## Large ribosomal subunit protein uL29 (rpmC), Zymomonas mobilis

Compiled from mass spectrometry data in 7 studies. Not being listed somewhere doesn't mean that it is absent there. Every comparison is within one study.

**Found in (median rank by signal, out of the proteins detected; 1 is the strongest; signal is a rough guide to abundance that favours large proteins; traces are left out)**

cultured cells — rank 450 of 1500 (7 studies, 68 to 960)

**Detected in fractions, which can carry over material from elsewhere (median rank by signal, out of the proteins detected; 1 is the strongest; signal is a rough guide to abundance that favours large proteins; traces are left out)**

cultured cells, culture medium — rank 230 of 1200 (1 study)

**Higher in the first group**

25% hydrolysate vs minimal medium, in Zymomonas mobilis ZM4 cultures grown anaerobically: 1.6x (n=3)

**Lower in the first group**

cellobiose-adapted growth vs glucose growth, in cell pellets of Zymomonas mobilis ZM4 expressing Caulobacter crescentus glycosyl hydrolase GH3: 1.8x (n=3)
cellobiose-adapted growth vs glucose growth, in extracellular fraction (culture supernatant) of Zymomonas mobilis ZM4 expressing Caulobacter crescentus glycosyl hydrolase GH3: 1.9x (n=3)